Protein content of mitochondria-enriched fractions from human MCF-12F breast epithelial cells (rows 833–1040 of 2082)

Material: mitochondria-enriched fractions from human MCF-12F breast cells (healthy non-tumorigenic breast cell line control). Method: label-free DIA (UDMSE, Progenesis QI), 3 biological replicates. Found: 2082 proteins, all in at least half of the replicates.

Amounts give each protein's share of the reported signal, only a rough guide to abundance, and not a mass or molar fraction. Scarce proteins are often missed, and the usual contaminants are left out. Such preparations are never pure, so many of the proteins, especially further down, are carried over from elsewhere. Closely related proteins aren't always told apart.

  KIF20B/SRSF11 (Kinesin-like protein KIF20B) [Q96Q89] [120 ppm]
  CFAP74 (Cilia- and flagella-associated protein 74) [Q9C0B2] [120 ppm]
  EP300 (Histone acetyltransferase p300) [Q09472] [120 ppm]
  POLR2A (DNA-directed RNA polymerase II subunit RPB1) [P24928] [120 ppm]
  ARHGAP23 (Rho GTPase-activating protein 23) [Q9P227] [120 ppm]
  PTGS2 (Prostaglandin G/H synthase 2) [P35354] [120 ppm]
  RYR3 (Ryanodine receptor 3) [Q15413] [120 ppm]
  DNAH8 (Dynein axonemal heavy chain 8) [Q96JB1] [120 ppm]
  HSP90AA2P (Heat shock protein HSP 90-alpha A2) [Q14568] [120 ppm]
  USP6 (Ubiquitin carboxyl-terminal hydrolase 6) [P35125] [120 ppm]
  NDUFV2 (NADH dehydrogenase [ubiquinone] flavoprotein 2, mitochondrial) [P19404] [120 ppm]
  SF3B2 (Splicing factor 3B subunit 2) [Q13435] [120 ppm]
  SRSF1 (Serine/arginine-rich splicing factor 1) [Q07955] [120 ppm]
  GFM1 (Elongation factor G, mitochondrial) [Q96RP9] [120 ppm]
  SCO2 (Protein SCO2 homolog, mitochondrial) [O43819] [120 ppm]
  SIM2 (Single-minded homolog 2) [Q14190] [120 ppm]
  TRAIP (E3 ubiquitin-protein ligase TRAIP) [Q9BWF2] [120 ppm]
  MYLK (Myosin light chain kinase, smooth muscle) [Q15746] [120 ppm]
  LRRK2 (Leucine-rich repeat serine/threonine-protein kinase 2) [Q5S007] [120 ppm]
  NPHP1 (Nephrocystin-1) [A0A6Q8PGI7] [120 ppm]
  SNRNP200 (U5 small nuclear ribonucleoprotein 200 kDa helicase) [O75643] [120 ppm]
  AHSA1 (Activator of 90 kDa heat shock protein ATPase homolog 1) [O95433] [120 ppm]
  RALA (Ras-related protein Ral-A) [P11233] [110 ppm]
  CLIP4 (CAP-Gly domain-containing linker protein 4) [Q8N3C7] [110 ppm]
  CAP1 (Adenylyl cyclase-associated protein 1) [Q01518] [110 ppm]
  SCAMP3 (Secretory carrier-associated membrane protein 3) [O14828] [110 ppm]
  FDFT1 (Squalene synthase) [P37268] [110 ppm]
  SSH1 (Protein phosphatase Slingshot homolog 1) [Q8WYL5] [110 ppm]
  LRRCC1 (Leucine-rich repeat and coiled-coil domain-containing protein 1) [Q9C099] [110 ppm]
  SMG6 (Telomerase-binding protein EST1A) [Q86US8] [110 ppm]
  NCAM2 (Neural cell adhesion molecule 2) [O15394] [110 ppm]
  DLG1 (Disks large homolog 1) [Q12959] [110 ppm]
  MANF (Mesencephalic astrocyte-derived neurotrophic factor) [P55145] [110 ppm]
  CENPF (Centromere protein F) [P49454] [110 ppm]
  UBR2 (E3 ubiquitin-protein ligase UBR2) [Q8IWV8] [110 ppm]
  HECTD1 (E3 ubiquitin-protein ligase HECTD1) [Q9ULT8] [110 ppm]
  SMARCD2 (SWI/SNF-related matrix-associated actin-dependent regulator of chromatin subfamily D member 2) [Q92925] [110 ppm]
  FCHO2 (F-BAR domain only protein 2) [Q0JRZ9] [110 ppm]
  HNRNPA1L2 (Heterogeneous nuclear ribonucleoprotein A1-like 2) [Q32P51] [110 ppm]
  RSAD1 (Radical S-adenosyl methionine domain-containing protein 1, mitochondrial) [Q9HA92] [110 ppm]
  TRAF3IP3 (TRAF3-interacting JNK-activating modulator) [Q9Y228] [110 ppm]
  PNKD (Probable thioesterase PNKD) [Q8N490] [110 ppm]
  KIF28P (Kinesin-like protein KIF28P) [B7ZC32] [110 ppm]
  PDP1 ([Pyruvate dehydrogenase [acetyl-transferring]]-phosphatase 1, mitochondrial) [Q9P0J1] [110 ppm]
  AKAP9 (A-kinase anchor protein 9) [Q99996] [110 ppm]
  TRIO (Triple functional domain protein) [O75962] [110 ppm]
  MAPRE1 (Microtubule-associated protein RP/EB family member 1) [Q15691] [110 ppm]
  HEXB (Beta-hexosaminidase subunit beta) [P07686] [110 ppm]
  SWT1 (Transcriptional protein SWT1) [Q5T5J6] [110 ppm]
  JUP (Junction plakoglobin) [P14923] [110 ppm]
  EPHX1 (Epoxide hydrolase 1) [P07099] [110 ppm]
  DSCAML1 (Cell adhesion molecule DSCAML1) [Q8TD84] [110 ppm]
  CASP8AP2 (CASP8-associated protein 2) [Q9UKL3] [110 ppm]
  IPO5 (Importin-5) [O00410] [110 ppm]
  LBR (Delta(14)-sterol reductase LBR) [Q14739] [110 ppm]
  AP2A2 (AP-2 complex subunit alpha-2) [O94973] [110 ppm]
  TLN2 (Talin-2) [Q9Y4G6] [110 ppm]
  SYNJ2 (Synaptojanin-2) [O15056] [110 ppm]
  ATXN7L1 (Ataxin-7-like protein 1) [Q9ULK2] [100 ppm]
  UTP14A (U3 small nucleolar RNA-associated protein 14 homolog A) [Q9BVJ6] [100 ppm]
  CASK (Peripheral plasma membrane protein CASK) [O14936] [100 ppm]
  MCF2L2 (Probable guanine nucleotide exchange factor MCF2L2) [Q86YR7] [100 ppm]
  SETMAR (Histone-lysine N-methyltransferase SETMAR) [Q53H47] [100 ppm]
  GCDH (Glutaryl-CoA dehydrogenase, mitochondrial) [Q92947] [100 ppm]
  DIAPH1 (Protein diaphanous homolog 1) [O60610] [100 ppm]
  HSPA6/HSPA7 (Heat shock 70 kDa protein 6) [P17066] [100 ppm]
  FBN1 (Fibrillin-1) [P35555] [100 ppm]
  CECR2 (Chromatin remodeling regulator CECR2) [Q9BXF3] [100 ppm]
  HSDL2 (Hydroxysteroid dehydrogenase-like protein 2) [Q6YN16] [100 ppm]
  EIF4B (Eukaryotic translation initiation factor 4B) [P23588] [100 ppm]
  RHOA (Transforming protein RhoA) [P61586] [100 ppm]
  ACAA2 (3-ketoacyl-CoA thiolase, mitochondrial) [P42765] [100 ppm]
  NCAPD2 (Condensin complex subunit 1) [Q15021] [100 ppm]
  HNRNPC (Heterogeneous nuclear ribonucleoproteins C1/C2) [P07910] [100 ppm]
  MTDH (Protein LYRIC) [Q86UE4] [100 ppm]
  LARS1 (Leucine--tRNA ligase, cytoplasmic) [Q9P2J5] [100 ppm]
  BCAP31 (B-cell receptor-associated protein 31) [P51572] [100 ppm]
  MADD (MAP kinase-activating death domain protein) [Q8WXG6] [100 ppm]
  CASZ1 (Zinc finger protein castor homolog 1) [Q86V15] [100 ppm]
  ATP1B1 (Sodium/potassium-transporting ATPase subunit beta-1) [P05026] [100 ppm]
  SHKBP1 (SH3KBP1-binding protein 1) [Q8TBC3] [100 ppm]
  CCDC170 (Coiled-coil domain-containing protein 170) [Q8IYT3] [100 ppm]
  GATAD2B (Transcriptional repressor p66-beta) [Q8WXI9] [99 ppm]
  EMD (Emerin) [P50402] [99 ppm]
  EZH1 (Histone-lysine N-methyltransferase EZH1) [Q92800] [99 ppm]
  SUPT16H (FACT complex subunit SPT16) [Q9Y5B9] [98 ppm]
  GRIK3 (Glutamate receptor ionotropic, kainate 3) [Q13003] [98 ppm]
  DOCK9 (Dedicator of cytokinesis protein 9) [Q9BZ29] [98 ppm]
  KANK1 (KN motif and ankyrin repeat domain-containing protein 1) [Q14678] [97 ppm]
  KIDINS220 (Kinase D-interacting substrate of 220 kDa) [Q9ULH0] [97 ppm]
  SH3TC2 (SH3 domain and tetratricopeptide repeat-containing protein 2) [Q8TF17] [97 ppm]
  UTP20 (Small subunit processome component 20 homolog) [O75691] [97 ppm]
  BDP1 (Transcription factor TFIIIB component B'' homolog) [A6H8Y1] [97 ppm]
  DPP10 (Inactive dipeptidyl peptidase 10) [Q8N608] [96 ppm]
  EPPK1 (Epiplakin) [P58107] [96 ppm]
  MAST2 (Microtubule-associated serine/threonine-protein kinase 2) [Q6P0Q8] [96 ppm]
  MAST1 (Microtubule-associated serine/threonine-protein kinase 1) [Q9Y2H9] [96 ppm]
  ACTR2 (Actin-related protein 2) [P61160] [96 ppm]
  BAG6 (Large proline-rich protein BAG6) [P46379] [96 ppm]
  NDRG1 (Protein NDRG1) [Q92597] [96 ppm]
  DNM3 (Dynamin-3) [Q9UQ16] [96 ppm]
  DNAH5 (Dynein axonemal heavy chain 5) [Q8TE73] [95 ppm]
  C17orf113 (Uncharacterized protein C17orf113) [A0A1B0GUU1] [95 ppm]
  CKAP5 (Cytoskeleton-associated protein 5) [Q14008] [94 ppm]
  TDRD7 (Tudor domain-containing protein 7) [Q8NHU6] [94 ppm]
  CFAP47 (Cilia- and flagella-associated protein 47) [Q6ZTR5] [94 ppm]
  SEC22B (Vesicle-trafficking protein SEC22b) [O75396] [94 ppm]
  CEBPZ (CCAAT/enhancer-binding protein zeta) [Q03701] [93 ppm]
  NHS (Actin remodeling regulator NHS) [Q6T4R5] [93 ppm]
  RAB35 (Ras-related protein Rab-35) [Q15286] [93 ppm]
  TIMM29 (Mitochondrial import inner membrane translocase subunit Tim29) [Q9BSF4] [93 ppm]
  YARS2 (Tyrosine--tRNA ligase, mitochondrial) [Q9Y2Z4] [93 ppm]
  ATP11C (Phospholipid-transporting ATPase IG) [Q8NB49] [93 ppm]
  MATN2 (Matrilin-2) [O00339] [93 ppm]
  SLC7A5 (Large neutral amino acids transporter small subunit 1) [Q01650] [93 ppm]
  RPL19 (Large ribosomal subunit protein eL19) [P84098] [93 ppm]
  DNMT3A (DNA (cytosine-5)-methyltransferase 3A) [Q9Y6K1] [93 ppm]
  DOT1L (Histone-lysine N-methyltransferase, H3 lysine-79 specific) [Q8TEK3] [92 ppm]
  NSD1 (Histone-lysine N-methyltransferase, H3 lysine-36 specific) [Q96L73] [92 ppm]
  TBRG4 (FAST kinase domain-containing protein 4) [Q969Z0] [92 ppm]
  SRSF10 (Serine/arginine-rich splicing factor 10) [O75494] [92 ppm]
  EIF4G1 (Eukaryotic translation initiation factor 4 gamma 1) [Q04637] [92 ppm]
  TNC (Tenascin) [P24821] [92 ppm]
  DHX15 (ATP-dependent RNA helicase DHX15) [O43143] [92 ppm]
  ITPR1 (Inositol 1,4,5-trisphosphate-gated calcium channel ITPR1) [Q14643] [92 ppm]
  NIN (Ninein) [Q8N4C6] [92 ppm]
  PER2 (Period circadian protein homolog 2) [O15055] [91 ppm]
  RPS6 (Small ribosomal subunit protein eS6) [P62753] [91 ppm]
  GCC2 (GRIP and coiled-coil domain-containing protein 2) [Q8IWJ2] [90 ppm]
  GTF3C1 (General transcription factor 3C polypeptide 1) [Q12789] [90 ppm]
  PLCE1 (1-phosphatidylinositol 4,5-bisphosphate phosphodiesterase epsilon-1) [Q9P212] [90 ppm]
  CCT2 (T-complex protein 1 subunit beta) [P78371] [90 ppm]
  TRPS1 (Zinc finger transcription factor Trps1) [Q9UHF7] [90 ppm]
  RECQL (ATP-dependent DNA helicase Q1) [P46063] [89 ppm]
  FCHO1 (F-BAR domain only protein 1) [O14526] [89 ppm]
  ZNF697 (Zinc finger protein 697) [Q5TEC3] [89 ppm]
  SETX (Probable helicase senataxin) [Q7Z333] [89 ppm]
  ELAC2 (Zinc phosphodiesterase ELAC protein 2) [Q9BQ52] [89 ppm]
  TMEM43 (Transmembrane protein 43) [Q9BTV4] [88 ppm]
  TRIM25 (E3 ubiquitin/ISG15 ligase TRIM25) [Q14258] [88 ppm]
  SRRM2 (Serine/arginine repetitive matrix protein 2) [Q9UQ35] [88 ppm]
  DSEL (Dermatan-sulfate epimerase-like protein) [Q8IZU8] [87 ppm]
  TBC1D31 (TBC1 domain family member 31) [Q96DN5] [87 ppm]
  EHBP1 (EH domain-binding protein 1) [Q8NDI1] [87 ppm]
  ERCC6L2 (DNA excision repair protein ERCC-6-like 2) [Q5T890] [87 ppm]
  ATP2A2 (Sarcoplasmic/endoplasmic reticulum calcium ATPase 2) [P16615] [87 ppm]
  RARS2 (Probable arginine--tRNA ligase, mitochondrial) [Q5T160] [86 ppm]
  CAVIN3 (Caveolae-associated protein 3) [Q969G5] [86 ppm]
  SIGLEC12 (Sialic acid-binding Ig-like lectin 12) [Q96PQ1] [86 ppm]
  WDR87 (WD repeat-containing protein 87) [Q6ZQQ6] [85 ppm]
  RPL8 (Large ribosomal subunit protein uL2) [P62917] [85 ppm]
  OBSCN (Obscurin) [Q5VST9] [85 ppm]
  SNRNP70 (U1 small nuclear ribonucleoprotein 70 kDa) [P08621] [85 ppm]
  BLTP1 (Bridge-like lipid transfer protein family member 1) [Q2LD37] [85 ppm]
  CNGB3 (Cyclic nucleotide-gated channel beta-3) [Q9NQW8] [85 ppm]
  PLOD3 (Multifunctional procollagen lysine hydroxylase and glycosyltransferase LH3) [O60568] [85 ppm]
  GANC (Neutral alpha-glucosidase C) [Q8TET4] [84 ppm]
  TARS1 (Threonine--tRNA ligase 1, cytoplasmic) [P26639] [84 ppm]
  DNAJA2 (DnaJ homolog subfamily A member 2) [O60884] [84 ppm]
  CHCHD3 (MICOS complex subunit MIC19) [Q9NX63] [84 ppm]
  NEMF (Ribosome quality control complex subunit NEMF) [O60524] [84 ppm]
  PPA1 (Inorganic pyrophosphatase) [Q15181] [84 ppm]
  MYH6 (Myosin-6) [P13533] [84 ppm]
  DRC3 (Dynein regulatory complex subunit 3) [Q9H069] [83 ppm]
  CHD5 (Chromodomain-helicase-DNA-binding protein 5) [Q8TDI0] [83 ppm]
  PDS5B (Sister chromatid cohesion protein PDS5 homolog B) [Q9NTI5] [83 ppm]
  OFD1 (Centriole and centriolar satellite protein OFD1) [O75665] [83 ppm]
  PPFIA1 (Liprin-alpha-1) [Q13136] [82 ppm]
  N4BP2 (NEDD4-binding protein 2) [Q86UW6] [82 ppm]
  SPATA31G1 (Spermatogenesis-associated protein 31G1) [Q5VYM1] [82 ppm]
  STT3B (Dolichyl-diphosphooligosaccharide--protein glycosyltransferase subunit STT3B) [Q8TCJ2] [82 ppm]
  RAP1A (Ras-related protein Rap-1A) [P62834] [82 ppm]
  ZNF585A (Zinc finger protein 585A) [Q6P3V2] [82 ppm]
  KIF13A (Kinesin-like protein KIF13A) [Q9H1H9] [82 ppm]
  NLRP12 (NACHT, LRR and PYD domains-containing protein 12) [P59046] [81 ppm]
  EIF4A1 (Eukaryotic initiation factor 4A-I) [P60842] [81 ppm]
  PLXND1 (Plexin-D1) [Q9Y4D7] [81 ppm]
  MYH13 (Myosin-13) [Q9UKX3] [81 ppm]
  RPS6KA1 (Ribosomal protein S6 kinase alpha-1) [Q15418] [81 ppm]
  LIFR (Leukemia inhibitory factor receptor) [P42702] [81 ppm]
  ITGA4 (Integrin alpha-4) [P13612] [80 ppm]
  MTCL2 (Microtubule cross-linking factor 2) [O94964] [80 ppm]
  MRPS25 (Small ribosomal subunit protein mS25) [P82663] [80 ppm]
  MAP3K9 (Mitogen-activated protein kinase kinase kinase 9) [P80192] [79 ppm]
  SEPTIN6 (Septin-6) [Q14141] [79 ppm]
  SCEL (Sciellin) [O95171] [79 ppm]
  TNFAIP3 (Tumor necrosis factor alpha-induced protein 3) [P21580] [79 ppm]
  PRORP (Mitochondrial ribonuclease P catalytic subunit) [O15091] [78 ppm]
  PTPRN2 (Receptor-type tyrosine-protein phosphatase N2) [Q92932] [78 ppm]
  FBXL18 (F-box/LRR-repeat protein 18) [Q96ME1] [78 ppm]
  BASP1 (Brain acid soluble protein 1) [P80723] [77 ppm]
  RUSC1 (AP-4 complex accessory subunit RUSC1) [Q9BVN2] [77 ppm]
  MRPL23 (Large ribosomal subunit protein uL23m) [Q16540] [77 ppm]
  RIPOR3 (RIPOR family member 3) [Q96MK2] [77 ppm]
  CNOT1 (CCR4-NOT transcription complex subunit 1) [A5YKK6] [77 ppm]
  EFHD1 (EF-hand domain-containing protein D1) [Q9BUP0] [77 ppm]
  MPST (3-mercaptopyruvate sulfurtransferase) [P25325] [76 ppm]
  SNX31 (Sorting nexin-31) [Q8N9S9] [76 ppm]
  COL2A1 (Collagen alpha-1(II) chain) [P02458] [76 ppm]
  ZNF225 (Zinc finger protein 225) [Q9UK10] [76 ppm]
  DTNA (Dystrobrevin alpha) [Q9Y4J8] [76 ppm]
  TRIM28 (Transcription intermediary factor 1-beta) [Q13263] [76 ppm]
  RAC1/RAC2/RAC3 (Ras-related C3 botulinum toxin substrate 1) [P63000] [76 ppm]
  SRRM1 (Serine/arginine repetitive matrix protein 1) [Q8IYB3] [75 ppm]
  PPIA/PPIAL4A (Peptidyl-prolyl cis-trans isomerase A) [P62937] [75 ppm]
  SF3A2 (Splicing factor 3A subunit 2) [Q15428] [75 ppm]
  ATM (Serine-protein kinase ATM) [Q13315] [75 ppm]
  APLP1 (Amyloid beta precursor like protein 1) [P51693] [74 ppm]